== Schizosaccharomyces pombe SPAC222.17 – Uncharacterized protein C222.17 [C6Y4B9] ==

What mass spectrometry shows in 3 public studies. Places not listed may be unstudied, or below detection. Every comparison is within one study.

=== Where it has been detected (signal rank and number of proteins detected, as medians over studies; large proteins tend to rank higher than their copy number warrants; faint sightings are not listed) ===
* cultured cells	rank 1600 of 2300 (1 study)

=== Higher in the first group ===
* phosphate-free medium for 8 h vs before starvation [Schizosaccharomyces pombe whole-cell lysates]: 2x
* phosphate-free medium for 12 h vs before starvation [Schizosaccharomyces pombe whole-cell lysates]: 2.1x
* phosphate-free medium for 24 h vs before starvation [Schizosaccharomyces pombe whole-cell lysates]: 1.5x

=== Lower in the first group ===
* phosphate starvation for 12 h vs phosphate-replete medium [culture medium of Schizosaccharomyces pombe cells grown in defined synthetic medium for 12 h]: 2.7x (n=3)